**Hydroxypalmitic acid**

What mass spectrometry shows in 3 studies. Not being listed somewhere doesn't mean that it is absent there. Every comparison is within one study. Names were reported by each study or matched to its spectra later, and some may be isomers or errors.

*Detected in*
hippocampus (Mus musculus) — 1 study
hypothalamus (Mus musculus) — 1 study
medulla (Mus musculus) — 1 study
midbrain (Mus musculus) — 1 study
olfactory bulb (Mus musculus) — 1 study
pons (Mus musculus) — 1 study
thalamus (Mus musculus) — 1 study
basal ganglia (Mus musculus) — 1 study
blood plasma (Mus musculus) — 1 study
blood serum (Rattus norvegicus) — 1 study

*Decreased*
fluoxetine vs saline in group-housed rats, in serum of adult male Wistar rats: 1.6× (n=8)